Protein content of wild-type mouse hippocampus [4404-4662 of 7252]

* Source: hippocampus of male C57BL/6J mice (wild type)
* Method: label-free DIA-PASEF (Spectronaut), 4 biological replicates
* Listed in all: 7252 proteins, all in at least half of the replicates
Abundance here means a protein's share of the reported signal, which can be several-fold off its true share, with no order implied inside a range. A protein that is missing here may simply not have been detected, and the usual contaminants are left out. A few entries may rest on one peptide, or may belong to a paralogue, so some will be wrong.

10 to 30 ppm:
2410002F23Rik (Isoform of Q3TE80, RIKEN cDNA 2410002F23 gene); Abcg2 (Broad substrate specificity ATP-binding cassette transporter ABCG2); Abi3 (ABI gene family member 3); Acadsb (Short/branched chain specific acyl-CoA dehydrogenase, mitochondrial); Acox3 (Peroxisomal acyl-coenzyme A oxidase 3); Actl6a (Actin-like protein 6A); Adcy2 (Adenylate cyclase type 2); Afg1l (AFG1-like ATPase); Akap1 (A-kinase anchor protein 1, mitochondrial); Aldh1a2 (Retinal dehydrogenase 2); Alg10b (Dol-P-Glc:Glc(2)Man(9)GlcNAc(2)-PP-Dol alpha-1,2-glucosyltransferase); Anks1a (Ankyrin repeat and SAM domain-containing protein 1A); Anxa2 (Annexin A2); Apoc1 (Apolipoprotein C-I); Armcx2 (Armadillo repeat-containing X-linked protein 2); Bacc1 (BPTF-associated chromatin complex component 1); Bckdk (Branched-chain alpha-ketoacid dehydrogenase kinase); Bmpr2 (Bone morphogenetic protein receptor type-2); Bod1 (Biorientation of chromosomes in cell division protein 1); Bop1 (Ribosome biogenesis protein BOP1); Bud31 (Protein BUD31 homolog); Bzw1 (eIF5-mimic protein 2); Camsap3 (Calmodulin-regulated spectrin-associated protein 3); Ccdc28a (Isoform of Q8CEI3, Coiled-coil domain-containing 28A); Cdc16 (Cell division cycle protein 16 homolog); Cdc42ep1 (Isoform of Q91W92, Cdc42 effector protein 1); Cdh15 (Cadherin-15); Cdh4 (Cadherin-4); Cdk18 (Cyclin-dependent kinase 18); Celf5 (CUGBP, Elav-like family member 5).
Chga (Chromogranin-A); Clic5 (Chloride intracellular channel protein 5); Clmn (Calmin); Clstn3 (Calsyntenin-3); Cnot4 (CCR4-NOT transcription complex subunit 4); Col6a2 (Collagen alpha-2(VI) chain); Coq4 (Ubiquinone biosynthesis protein COQ4 homolog, mitochondrial); Coro6 (Coronin-6); Cplx3 (Complexin-3); Cracr2a (EF-hand calcium-binding domain-containing protein 4B); Crip1 (Cysteine-rich protein 1); Cstf1 (Cleavage stimulation factor subunit 1); Ctsf (Cathepsin F); Cuedc2 (CUE domain-containing protein 2); Daam2 (Disheveled-associated activator of morphogenesis 2); Dab2ip (Disabled homolog 2-interacting protein); Dcaf8 (DDB1- and CUL4-associated factor 8); Dcc (Netrin receptor DCC); Dcun1d4 (DCN1-like protein 4); Ddi2 (Protein DDI1 homolog 2); Dhtkd1 (2-oxoadipate dehydrogenase complex component E1); Dkk3 (Dickkopf-related protein 3); Dnajc19 (Mitochondrial import inner membrane translocase subunit TIM14); Dpy19l3 (Protein C-mannosyl-transferase DPY19L3); Dzank1 (Double zinc ribbon and ankyrin repeat-containing protein 1); Efna3 (Ephrin-A3); Eml4 (Echinoderm microtubule-associated protein-like 4); Entpd1 (Ectonucleoside triphosphate diphosphohydrolase 1); Ephx4 (Epoxide hydrolase 4); Erbin (Erbin).
Ergic3 (Endoplasmic reticulum-Golgi intermediate compartment protein 3); Erlin1 (Erlin-1); Exosc9 (Exosome complex component RRP45); Fam107a (Actin-associated protein FAM107A); Fam118a (Protein FAM118A); Fam151b (Protein FAM151B); Fam219a (Isoform of Q9D772, 2310028H24Rik protein); Fam50a (Protein FAM50A); Fbxo6 (F-box only protein 6); Fbxo7 (F-box only protein 7); Fcsk (L-fucose kinase); Fgf1 (Fibroblast growth factor 1); Flrt3 (Leucine-rich repeat transmembrane protein FLRT3); Folr1 (Folate receptor alpha); Frs2 (Fibroblast growth factor receptor substrate 2); Frs3 (Fibroblast growth factor receptor substrate 3); Fubp3 (Isoform of Q3TIX6, Far upstream element (FUSE)-binding protein 3); Galnt16 (Polypeptide N-acetylgalactosaminyltransferase 16); Gapvd1 (GTPase-activating protein and VPS9 domain-containing protein 1); Gdpgp1 (GDP-D-glucose phosphorylase 1); Gfra2 (GDNF family receptor alpha-2); Gipc1 (PDZ domain-containing protein GIPC1); Gm10073 (Predicted pseudogene 10073); Gm20521 (Predicted gene 20521); Gpr162 (Probable G-protein coupled receptor 162); Gprasp1 (G-protein coupled receptor-associated sorting protein 1); Grcc10 (Protein C10); Gys1 (Glycogen [starch] synthase, muscle); Hace1 (E3 ubiquitin-protein ligase HACE1); Hax1 (HCLS1-associated protein X-1).
Hdac2 (Histone deacetylase 2); Hdac6 (Protein deacetylase HDAC6); Hmgn5 (High mobility group nucleosome-binding domain-containing protein 5); Igf1r (Insulin-like growth factor 1 receptor); Ip6k1 (Inositol hexakisphosphate kinase 1); Ipcef1 (Interactor protein for cytohesin exchange factors 1); Irf2bp2 (Interferon regulatory factor 2-binding protein 2); Itch (E3 ubiquitin-protein ligase Itchy); Itih2 (Inter-alpha-trypsin inhibitor heavy chain H2); Jmy (Isoform of Q9QXM1, Junction-mediating and -regulatory protein); Kdelr1 (ER lumen protein-retaining receptor 1); Kdm1a (Lysine-specific histone demethylase 1A); Krit1 (Krev interaction trapped protein 1); Lama1 (Laminin subunit alpha-1); Lamp2 (Lysosome-associated membrane glycoprotein 2); Lgmn (Legumain); Limch1 (LIM and calponin homology domains-containing protein 1); Lipe (Hormone-sensitive lipase); Lmf2 (Lipase maturation factor 2); Lpcat3 (Lysophospholipid acyltransferase 5); Lpin2 (Phosphatidate phosphatase LPIN2); Lrba (Isoform of Q9ESE1, Lipopolysaccharide-responsive and beige-like anchor protein); Lrfn5 (Leucine-rich repeat and fibronectin type-III domain-containing protein 5); Lrp1b (Isoform of Q9JI18, Low-density lipoprotein receptor-related protein 1B); Lrrc40 (Leucine-rich repeat-containing protein 40); Lsm6 (U6 snRNA-associated Sm-like protein LSm6); Ltc4s (Leukotriene C4 synthase); Lysmd1 (LysM and putative peptidoglycan-binding domain-containing protein 1); Lzts1 (Leucine zipper putative tumor suppressor 1); Mapk14 (Mitogen-activated protein kinase 14).
Mdga1 (MAM domain-containing glycosylphosphatidylinositol anchor protein 1); Med14 (Mediator of RNA polymerase II transcription subunit 14); Metap1 (Methionine aminopeptidase 1); Mfhas1 (Malignant fibrous histiocytoma-amplified sequence 1 homolog); Mib2 (E3 ubiquitin-protein ligase MIB2); Minpp1 (Multiple inositol polyphosphate phosphatase 1); Mobp (Myelin-associated oligodendrocyte basic protein); Mospd2 (Motile sperm domain-containing protein 2); Mpped2 (Metallophosphoesterase MPPED2); Mrpl1 (Large ribosomal subunit protein uL1m); Mrpl16 (Large ribosomal subunit protein uL16m); Mrpl24 (Large ribosomal subunit protein uL24m); Mrpl38 (Large ribosomal subunit protein mL38); Mrpl43 (Large ribosomal subunit protein mL43); Mrpl48 (Isoform of Q8JZS9, 39S ribosomal protein L48, mitochondrial); Mrps21 (Small ribosomal subunit protein bS21m); Mta1 (Metastasis-associated protein MTA1); Mtss2 (Protein MTSS 2); Mul1 (Mitochondrial ubiquitin ligase activator of NFKB 1); Mzt2 (Mitotic-spindle organizing protein 2); Ncbp2 (Nuclear cap-binding protein subunit 2); Ncstn (Nicastrin); Neto1 (Neuropilin and tolloid-like protein 1); Niban2 (Protein Niban 2); Nlrx1 (NLR family member X1); Nrip2 (Nuclear receptor-interacting protein 2); Nsdhl (Sterol-4-alpha-carboxylate 3-dehydrogenase, decarboxylating); Nup133 (Nuclear pore complex protein Nup133); Nup210 (Nuclear pore membrane glycoprotein 210); Odr4 (Protein odr-4 homolog).
Osbp2 (Oxysterol-binding protein 2); Otub2 (Ubiquitin thioesterase OTUB2); Pam (Peptidyl-glycine alpha-amidating monooxygenase); Papss2 (Bifunctional 3'-phosphoadenosine 5'-phosphosulfate synthase 2); Parp1 (Poly [ADP-ribose] polymerase 1); Pbdc1 (Protein PBDC1); Pcm1 (Pericentriolar material 1 protein); Pde12 (2',5'-phosphodiesterase 12); Pdp1 ([Pyruvate dehydrogenase [acetyl-transferring]]-phosphatase 1, mitochondrial); Phactr3 (Phosphatase and actin regulator 3); Phka1 (Phosphorylase b kinase regulatory subunit alpha, skeletal muscle isoform); Phkg1 (Phosphorylase b kinase gamma catalytic chain, skeletal muscle/heart isoform); Pih1d1 (PIH1 domain-containing protein 1); Plcd1 (1-phosphatidylinositol 4,5-bisphosphate phosphodiesterase delta-1); Plxna2 (Plexin-A2); Pmvk (Phosphomevalonate kinase); Podxl (Podocalyxin); Poglut1 (Protein O-glucosyltransferase 1); Pou3f3 (POU domain, class 3, transcription factor 3); Prelid3a (PRELI domain containing protein 3A); Prpf4 (U4/U6 small nuclear ribonucleoprotein Prp4); Psmc3 (26S proteasome regulatory subunit 6A); Ptges2 (Prostaglandin E synthase 2); Ptprn (Receptor-type tyrosine-protein phosphatase-like N); Pygl (Glycogen phosphorylase, liver form); Q6PIU9 (Uncharacterized protein FLJ45252 homolog); Q8VE95 (UPF0598 protein C8orf82 homolog); Ranbp3 (Ran-binding protein 3); Rap1gap2 (Rap1 GTPase-activating protein 2); Rasgrf2 (Ras-specific guanine nucleotide-releasing factor 2).
Rasgrp1 (RAS guanyl-releasing protein 1); Rdh5 (Retinol dehydrogenase 5); Retreg3 (Reticulophagy regulator 3); Ripor1 (Rho family-interacting cell polarization regulator 1); Rlbp1 (Retinaldehyde-binding protein 1); Rpa1 (Replication protein A 70 kDa DNA-binding subunit); Rprd1b (Regulation of nuclear pre-mRNA domain-containing protein 1B); Rras (Ras-related protein R-Ras); Rwdd2a (RWD domain-containing protein 2A); Sart3 (Spliceosome associated factor 3, U4/U6 recycling protein); Scn8a (Isoform of Q9WTU3, Sodium channel protein); Sdf4 (45 kDa calcium-binding protein); Sec24d (Sec24-related gene family, member D (S. cerevisiae)); Selenom (Selenoprotein M); Selenoo (Protein adenylyltransferase SelO, mitochondrial); Sema4d (Semaphorin-4D); Serac1 (Protein SERAC1); Shc3 (SHC-transforming protein 3); Slc18a3 (Vesicular acetylcholine transporter); Slc35f6 (Solute carrier family 35 member F6); Slc39a3 (Zinc transporter ZIP3); Slc6a4 (Sodium-dependent serotonin transporter); Smarca1 (SWI/SNF-related matrix-associated actin-dependent regulator of chromatin subfamily A member 1); Smcr8 (Guanine nucleotide exchange protein SMCR8); Smg9 (Nonsense-mediated mRNA decay factor SMG9); Snap23 (Synaptosomal-associated protein 23); Snx9 (Sorting nexin-9); Spcs3 (Signal peptidase complex subunit 3); Sphk2 (Sphingosine kinase 2); Spns1 (Protein spinster homolog 1).
Srp14 (Signal recognition particle 14 kDa protein); Ssrp1 (FACT complex subunit SSRP1); Ssu72 (RNA polymerase II subunit A C-terminal domain phosphatase SSU72); Stat5a (Signal transducer and activator of transcription 5A); Stk4 (Serine/threonine-protein kinase 4); Stx5 (Syntaxin-5); Supt16h (FACT complex subunit SPT16); Supt5h (Transcription elongation factor SPT5); Syvn1 (E3 ubiquitin-protein ligase synoviolin); Taok2 (Serine/threonine-protein kinase TAO2); Tbc1d22a (TBC1 domain family member 22A); Tbc1d7 (TBC1 domain family member 7); Tbc1d8b (TBC1 domain family member 8B); Tbl3 (Transducin beta-like protein 3); Tgfbrap1 (Transforming growth factor-beta receptor-associated protein 1); Thra (Isoform of P63058, Thyroid hormone receptor alpha); Thyn1 (Thymocyte nuclear protein 1); Timm23 (Mitochondrial import inner membrane translocase subunit Tim23); Tk2 (Thymidine kinase 2, mitochondrial); Tle4 (Transducin-like enhancer protein 4); Tm9sf4 (Transmembrane 9 superfamily member 4); Tmem63c (Osmosensitive cation channel TMEM63C); Tnk2 (Activated CDC42 kinase 1); Tpk1 (Thiamine pyrophosphokinase 1); Trpm3 (Transient receptor potential cation channel subfamily M member 3); Tsc2 (Isoform of Q61037, Tuberin); Tspan13 (Tetraspanin-13); Tubgcp2 (Gamma-tubulin complex component 2); Ubap1 (Ubiquitin-associated protein 1); Ubash3b (Ubiquitin-associated and SH3 domain-containing protein B).
Ube2j1 (Isoform of Q9JJZ4, Ubiquitin-conjugating enzyme E2 J1); Ube4b (Ubiquitin conjugation factor E4 B); Ublcp1 (Ubiquitin-like domain-containing CTD phosphatase 1); Ufsp1 (Ufm1-specific protease 1); Upf2 (Regulator of nonsense transcripts 2); Upp1 (Uridine phosphorylase 1); Usp22 (Ubiquitin carboxyl-terminal hydrolase 22); Usp25 (Ubiquitin carboxyl-terminal hydrolase 25); Usp39 (Ubiquitin carboxyl-terminal hydrolase 39); Usp8 (Ubiquitin carboxyl-terminal hydrolase 8); Vamp8 (Vesicle-associated membrane protein 8); Vps13a (Intermembrane lipid transfer protein VPS13A); Vps37a (Vacuolar protein sorting-associated protein 37A); Wars2 (Tryptophan--tRNA ligase, mitochondrial); Washc4 (WASH complex subunit 4); Wdr33 (pre-mRNA 3' end processing protein WDR33); Yod1 (Ubiquitin thioesterase OTU1); Zcchc8 (Zinc finger CCHC domain-containing protein 8); Zpr1 (Zinc finger protein ZPR1).